# Compounds identified in hard cow's milk cheese by LC-MS/MS

Hard cheese made from cow's milk was frozen, extracted with ethanol and analysed by reverse-phase liquid chromatography with tandem mass spectrometry in positive ion mode. Compounds were named by matching fragmentation spectra to reference libraries. During ripening, milk caseins are broken down by bacterial and rennet proteases into peptides and free amino acids.

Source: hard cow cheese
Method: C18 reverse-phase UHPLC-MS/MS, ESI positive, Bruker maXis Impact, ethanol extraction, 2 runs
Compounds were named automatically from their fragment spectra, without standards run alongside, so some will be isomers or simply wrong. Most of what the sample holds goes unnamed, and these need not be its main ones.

molecule,runs_found_in
Histidine,2/2
Tryptophan,2/2
Tyrosine,2/2
Arginine,1/2
gamma-Glutamylmethionine,1/2
Glu-Tyr,1/2
Indolelactic acid,1/2
Methionine,1/2
Phe-C8:0,1/2
pyroGlu-Pro,1/2
Riboflavin,1/2
Tetrahydroharman-3-carboxylic acid,1/2
Tyrosyl-proline,1/2
Valylproline,1/2

Many identifications are short proline-rich or gamma-glutamyl peptides such as pyroGlu-Pro, Tyr-Pro, Val-Pro and gamma-glutamylmethionine, consistent with casein proteolysis during ripening. Indolelactic acid is a tryptophan product of lactic acid bacteria, and tetrahydroharman-3-carboxylic acid is a beta-carboline that forms from tryptophan in fermented foods.